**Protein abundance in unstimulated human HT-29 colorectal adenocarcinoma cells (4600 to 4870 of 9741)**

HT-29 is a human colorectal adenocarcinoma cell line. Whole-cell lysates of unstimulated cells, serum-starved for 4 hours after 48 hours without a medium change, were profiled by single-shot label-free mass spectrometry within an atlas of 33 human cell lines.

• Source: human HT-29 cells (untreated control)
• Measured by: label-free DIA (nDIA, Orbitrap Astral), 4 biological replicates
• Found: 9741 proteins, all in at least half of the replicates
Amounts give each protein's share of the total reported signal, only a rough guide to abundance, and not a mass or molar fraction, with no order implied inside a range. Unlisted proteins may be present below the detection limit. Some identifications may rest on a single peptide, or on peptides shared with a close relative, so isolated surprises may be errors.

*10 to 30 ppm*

| gene | protein name |
| --- | --- |
| AAR2 | Protein AAR2 homolog |
| ACADSB | Short/branched chain specific acyl-CoA dehydrogenase, mitochondrial |
| ADIRF | Adipogenesis regulatory factor |
| AHR | Aryl hydrocarbon receptor |
| AK6 | Adenylate kinase isoenzyme 6 |
| ALDH3B1 | Aldehyde dehydrogenase family 3 member B1 |
| ANAPC2 | Anaphase-promoting complex subunit 2 |
| ANKRD27 | Ankyrin repeat domain-containing protein 27 |
| ANKZF1 | tRNA endonuclease ANKZF1 |
| APAF1 | Apoptotic protease-activating factor 1 |
| APOL2 | Apolipoprotein L2 |
| APTX | Aprataxin |
| ARHGAP27 | Rho GTPase-activating protein 27 |
| ARHGAP32 | Rho GTPase-activating protein 32 |
| ARHGEF11 | Rho guanine nucleotide exchange factor 11 |
| ARHGEF18 | Rho guanine nucleotide exchange factor 18 |
| ATG101 | Autophagy-related protein 101 |
| ATP6V0A2 | V-type proton ATPase 116 kDa subunit a 2 |
| ATP8B1 | Phospholipid-transporting ATPase IC |
| BABAM1 | BRISC and BRCA1-A complex member 1 |
| BAZ2A | Bromodomain adjacent to zinc finger domain protein 2A |
| BBX | HMG box transcription factor BBX |
| BCL2L15 | Bcl-2-like protein 15 |
| BCL7C | B-cell CLL/lymphoma 7 protein family member C |
| BRD1 | Bromodomain-containing protein 1 |
| BRD2 | Bromodomain-containing protein 2 |
| C9orf78 | Splicing factor C9orf78 |
| CBX4 | E3 SUMO-protein ligase CBX4 |
| CCDC110 | Coiled-coil domain-containing protein 110 |
| CCDC127 | Coiled-coil domain-containing protein 127 |
| CCDC97 | Coiled-coil domain-containing protein 97 |
| CCNB1 | G2/mitotic-specific cyclin-B1 |
| CDCA8 | Borealin |
| CDK8 | Cyclin-dependent kinase 8 |
| CEACAM1 | Cell adhesion molecule CEACAM1 |
| CFAP298 | Cilia- and flagella-associated protein 298 |
| CFL2 | Cofilin-2 |
| CGAS | Cyclic GMP-AMP synthase |
| CHAF1B | Chromatin assembly factor 1 subunit B |
| CHCHD4 | Mitochondrial intermembrane space import and assembly protein 40 |
| CHD2 | Chromodomain-helicase-DNA-binding protein 2 |
| CIAO2A | Cytosolic iron-sulfur assembly component 2A |
| CKAP2 | Cytoskeleton-associated protein 2 |
| CLDN7 | Claudin-7 |
| CMC2 | COX assembly mitochondrial protein 2 homolog |
| CMTM6 | CKLF-like MARVEL transmembrane domain-containing protein 6 |
| CNNM3 | Metal transporter CNNM3 |
| COQ8B | Atypical kinase COQ8B, mitochondrial |
| CROCC | Rootletin |
| CSNK1G3 | Casein kinase I isoform gamma-3 |
| CTDP1 | RNA polymerase II subunit A C-terminal domain phosphatase |
| CTSL | Procathepsin L |
| CTSS | Cathepsin S |
| CYBC1 | Cytochrome b-245 chaperone 1 |
| CYP20A1 | Cytochrome P450 20A1 |
| DEDD | Death effector domain-containing protein |
| DGAT1 | Diacylglycerol O-acyltransferase 1 |
| DHX33 | ATP-dependent RNA helicase DHX33 |
| DIP2A | Disco-interacting protein 2 homolog A |
| DNMBP | Dynamin-binding protein |
| DST | Dystonin |
| DUS1L | tRNA-dihydrouridine(16/17) synthase [NAD(P)(+)]-like |
| EFR3A | Protein EFR3 homolog A |
| EHBP1 | EH domain-binding protein 1 |
| EHMT2 | Histone-lysine N-methyltransferase EHMT2 |
| EIF4EBP1 | Eukaryotic translation initiation factor 4E-binding protein 1 |
| ELF1 | ETS-related transcription factor Elf-1 |
| ELOVL1 | Very long chain fatty acid elongase 1 |
| ELP6 | Elongator complex protein 6 |
| ENOSF1 | Mitochondrial enolase superfamily member 1 |
| EP400 | E1A-binding protein p400 |
| ERAL1 | GTPase Era, mitochondrial |
| ERBB2 | Receptor tyrosine-protein kinase erbB-2 |
| ETNK2 | Ethanolamine kinase 2 |
| EYA3 | Protein phosphatase EYA3 |
| FAM114A1 | Protein NOXP20 |
| FAM114A2 | Protein FAM114A2 |
| FAM83B | Protein FAM83B |
| FASTKD5 | FAST kinase domain-containing protein 5, mitochondrial |
| FBLIM1 | Filamin-binding LIM protein 1 |
| FBXO4 | F-box only protein 4 |
| FHIP2A | FHF complex subunit HOOK interacting protein 2A |
| FMNL2 | Formin-like protein 2 |
| FNBP4 | Formin-binding protein 4 |
| FRMD8 | FERM domain-containing protein 8 |
| FSAF1 | 40S small subunit processome assembly factor 1 |
| FUCA2 | Plasma alpha-L-fucosidase |
| GABARAPL2 | Gamma-aminobutyric acid receptor-associated protein-like 2 |
| GLB1L2 | Beta-galactosidase-1-like protein 2 |
| GOLIM4 | Golgi integral membrane protein 4 |
| GPR107 | Protein GPR107 |
| GRN | Progranulin |
| GSKIP | GSK3B-interacting protein |
| GSTCD | Glutathione S-transferase C-terminal domain-containing protein |
| HDAC7 | Histone deacetylase 7 |
| HELZ | Probable helicase with zinc finger domain |
| HERC2 | E3 ubiquitin-protein ligase HERC2 |
| HGD | Homogentisate 1,2-dioxygenase |
| HMGN2 | Non-histone chromosomal protein HMG-17 |
| HMMR | Hyaluronan mediated motility receptor |
| HNF4A | Hepatocyte nuclear factor 4-alpha |
| HSD17B2 | 17-beta-hydroxysteroid dehydrogenase type 2 |
| ICA1 | Islet cell autoantigen 1 |
| IFT27 | Intraflagellar transport protein 27 homolog |
| IKBKG | NF-kappa-B essential modulator |
| IMPA2 | Inositol monophosphatase 2 |
| INTS10 | Integrator complex subunit 10 |
| INTS4 | Integrator complex subunit 4 |
| IRF9 | Interferon regulatory factor 9 |
| IRS2 | Insulin receptor substrate 2 |
| KAT7 | Histone acetyltransferase KAT7 |
| KAT8 | Histone acetyltransferase KAT8 |
| KATNA1 | Katanin p60 ATPase-containing subunit A1 |
| KDF1 | Keratinocyte differentiation factor 1 |
| KDM5D | Lysine-specific demethylase 5D |
| KIF1A | Kinesin-like protein KIF1A |
| LDAF1 | Lipid droplet assembly factor 1 |
| LIPE | Hormone-sensitive lipase |
| LMCD1 | LIM and cysteine-rich domains protein 1 |
| MADD | MAP kinase-activating death domain protein |
| MAEA | E3 ubiquitin-protein transferase MAEA |
| MAN2B1 | Lysosomal alpha-mannosidase |
| MAPKAPK3 | MAP kinase-activated protein kinase 3 |
| MECR | Enoyl-[acyl-carrier-protein] reductase, mitochondrial |
| MED14 | Mediator of RNA polymerase II transcription subunit 14 |
| MFGE8 | Lactadherin |
| MFN2 | Mitofusin-2 |
| MICALL1 | MICAL-like protein 1 |
| MMP15 | Matrix metalloproteinase-15 |
| MMS22L | Protein MMS22-like |
| MOB3C | MOB kinase activator 3C |
| MRPL52 | Large ribosomal subunit protein mL52 |
| MST1R | Macrophage-stimulating protein receptor |
| MT-ND2 | NADH-ubiquinone oxidoreductase chain 2 |
| MTHFR | Methylenetetrahydrofolate reductase (NADPH) |
| MYH7B | Myosin-7B |
| MYO1F | Unconventional myosin-If |
| MYO9A | Unconventional myosin-IXa |
| NAGLU | Alpha-N-acetylglucosaminidase |
| NBEAL1 | Neurobeachin-like protein 1 |
| NCAPD3 | Condensin-2 complex subunit D3 |
| NDE1 | Nuclear distribution protein nudE homolog 1 |
| NDUFB7 | NADH dehydrogenase [ubiquinone] 1 beta subcomplex subunit 7 |
| NEDD4 | E3 ubiquitin-protein ligase NEDD4 |
| NF2 | Merlin |
| NGDN | Neuroguidin |
| NLRX1 | NLR family member X1 |
| NOM1 | Nucleolar MIF4G domain-containing protein 1 |
| NPEPL1 | Probable aminopeptidase NPEPL1 |
| NR2C2AP | Nuclear receptor 2C2-associated protein |
| NSD2 | Histone-lysine N-methyltransferase NSD2 |
| NT5C3B | 7-methylguanosine phosphate-specific 5'-nucleotidase |
| NUBPL | Iron-sulfur cluster transfer protein NUBPL |
| OSBPL1A | Oxysterol-binding protein-related protein 1 |
| OSBPL5 | Oxysterol-binding protein-related protein 5 |
| OXNAD1 | Oxidoreductase NAD-binding domain-containing protein 1 |
| PABPC4L | Polyadenylate-binding protein 4-like |
| PALD1 | Paladin |
| PCDH1 | Protocadherin-1 |
| PCIF1 | mRNA (2'-O-methyladenosine-N(6)-)-methyltransferase |
| PDE4DIP | Myomegalin |
| PDF | Peptide deformylase, mitochondrial |
| PERP | p53 apoptosis effector related to PMP-22 |
| PGM2L1 | Glucose 1,6-bisphosphate synthase |
| PHRF1 | PHD and RING finger domain-containing protein 1 |
| PLCG1 | 1-phosphatidylinositol 4,5-bisphosphate phosphodiesterase gamma-1 |
| PNPLA2 | Patatin-like phospholipase domain-containing protein 2 |
| POLE4 | DNA polymerase epsilon subunit 4 |
| POLG2 | DNA polymerase subunit gamma-2 |
| POLR2I | DNA-directed RNA polymerase II subunit RPB9 |
| POLR3D | DNA-directed RNA polymerase III subunit RPC4 |
| PPIL2 | RING-type E3 ubiquitin-protein ligase PPIL2 |
| PPIP5K1 | Inositol hexakisphosphate and diphosphoinositol-pentakisphosphate kinase 1 |
| PRCC | Proline-rich protein PRCC |
| PRMT6 | Protein arginine N-methyltransferase 6 |
| PTAR1 | Protein prenyltransferase alpha subunit repeat-containing protein 1 |
| PTPMT1 | Phosphatidylglycerophosphatase and protein-tyrosine phosphatase 1 |
| PTPRA | Receptor-type tyrosine-protein phosphatase alpha |
| RAB17 | Ras-related protein Rab-17 |
| RAB20 | Ras-related protein Rab-20 |
| RAB27A | Ras-related protein Rab-27A |
| RAB8B | Ras-related protein Rab-8B |
| RAC2 | Ras-related C3 botulinum toxin substrate 2 |
| RANBP10 | Ran-binding protein 10 |
| RANBP17 | Ran-binding protein 17 |
| RASA3 | Ras GTPase-activating protein 3 |
| RBCK1 | RanBP-type and C3HC4-type zinc finger-containing protein 1 |
| RBM15B | Putative RNA-binding protein 15B |
| RBM6 | RNA-binding protein 6 |
| RELCH | RAB11-binding protein RELCH |
| RETREG2 | Reticulophagy regulator 2 |
| RICTOR | Rapamycin-insensitive companion of mTOR |
| RIMOC1 | RAB7A-interacting MON1-CCZ1 complex subunit 1 |
| RMC1 | Regulator of MON1-CCZ1 complex |
| RNASEH2B | Ribonuclease H2 subunit B |
| RNF5 | E3 ubiquitin-protein ligase RNF5 |
| ROR1 | Inactive tyrosine-protein kinase transmembrane receptor ROR1 |
| RREB1 | Ras-responsive element-binding protein 1 |
| RTN4IP1 | NAD(P)H oxidoreductase RTN4IP1, mitochondrial |
| SAAL1 | Protein SAAL1 |
| SAMD1 | Sterile alpha motif domain-containing protein 1 |
| SCRN2 | Secernin-2 |
| SEPTIN6 | Septin-6 |
| SETX | Probable helicase senataxin |
| SFXN4 | Sideroflexin-4 |
| SH3BP1 | SH3 domain-binding protein 1 |
| SH3BP4 | SH3 domain-binding protein 4 |
| SHARPIN | Sharpin |
| SHPRH | E3 ubiquitin-protein ligase SHPRH |
| SIRT2 | NAD-dependent protein deacetylase sirtuin-2 |
| SIRT5 | NAD-dependent protein deacylase sirtuin-5, mitochondrial |
| SLC1A4 | Neutral amino acid transporter A |
| SLC25A15 | Mitochondrial ornithine transporter 1 |
| SLC25A17 | Peroxisomal membrane protein PMP34 |
| SLC27A3 | Long-chain fatty acid transport protein 3 |
| SLC7A6 | Y+L amino acid transporter 2 |
| SLMAP | Sarcolemmal membrane-associated protein |
| SMARCAL1 | SWI/SNF-related matrix-associated actin-dependent regulator of chromatin subfamily A-like protein 1 |
| SMARCD1 | SWI/SNF-related matrix-associated actin-dependent regulator of chromatin subfamily D member 1 |
| SMG9 | Nonsense-mediated mRNA decay factor SMG9 |
| SMYD3 | Histone-lysine N-methyltransferase SMYD3 |
| SNX29 | Sorting nexin-29 |
| SORT1 | Sortilin |
| SP110 | Sp110 nuclear body protein |
| SPG7 | Mitochondrial inner membrane m-AAA protease component paraplegin |
| SRGAP2 | SLIT-ROBO Rho GTPase-activating protein 2 |
| SSNA1 | Microtubule nucleation factor SSNA1 |
| ST3GAL4 | CMP-N-acetylneuraminate-beta-galactosamide-alpha-2,3-sialyltransferase 4 |
| STAMBPL1 | AMSH-like protease |
| STK4 | Serine/threonine-protein kinase 4 |
| SUGP1 | SURP and G-patch domain-containing protein 1 |
| SVBP | Small vasohibin-binding protein |
| SYF2 | Pre-mRNA-splicing factor SYF2 |
| SYVN1 | E3 ubiquitin-protein ligase synoviolin |
| TACC3 | Transforming acidic coiled-coil-containing protein 3 |
| TARBP2 | RISC-loading complex subunit TARBP2 |
| TCF20 | Transcription factor 20 |
| TIMP1 | Metalloproteinase inhibitor 1 |
| TM7SF2 | Delta(14)-sterol reductase TM7SF2 |
| TMEM135 | Transmembrane protein 135 |
| TMEM256 | Transmembrane protein 256 |
| TMEM41A | Transmembrane protein 41A |
| TMPRSS4 | Transmembrane protease serine 4 |
| TNFRSF12A | Tumor necrosis factor receptor superfamily member 12A |
| TNIP1 | TNFAIP3-interacting protein 1 |
| TOM1L2 | TOM1-like protein 2 |
| TOX3 | TOX high mobility group box family member 3 |
| TRUB2 | Pseudouridylate synthase TRUB2, mitochondrial |
| TUBGCP4 | Gamma-tubulin complex component 4 |
| UBR2 | E3 ubiquitin-protein ligase UBR2 |
| UBR7 | Putative E3 ubiquitin-protein ligase UBR7 |
| UCKL1 | Uridine-cytidine kinase-like 1 |
| UQCC6 | Ubiquinol-cytochrome c reductase complex assembly factor 6 |
| USF1 | Upstream stimulatory factor 1 |
| USF2 | Upstream stimulatory factor 2 |
| USP40 | Ubiquitin carboxyl-terminal hydrolase 40 |
| VANGL1 | Vang-like protein 1 |
| VMA22 | Vacuolar ATPase assembly protein VMA22 |
| WARS2 | Tryptophan--tRNA ligase, mitochondrial |
| WDR6 | tRNA (34-2'-O)-methyltransferase regulator WDR6 |
| WDR81 | WD repeat-containing protein 81 |
| WDR91 | WD repeat-containing protein 91 |
| XIAP | E3 ubiquitin-protein ligase XIAP |
| XPC | DNA repair protein complementing XP-C cells |
| YEATS2 | YEATS domain-containing protein 2 |
| ZCCHC9 | Zinc finger CCHC domain-containing protein 9 |
| ZMYM3 | Zinc finger MYM-type protein 3 |
| ZNF217 | Zinc finger protein 217 |
| ZNF22 | Zinc finger protein 22 |
| ZNF512 | Zinc finger protein 512 |
| ZNFX1 | NFX1-type zinc finger-containing protein 1 |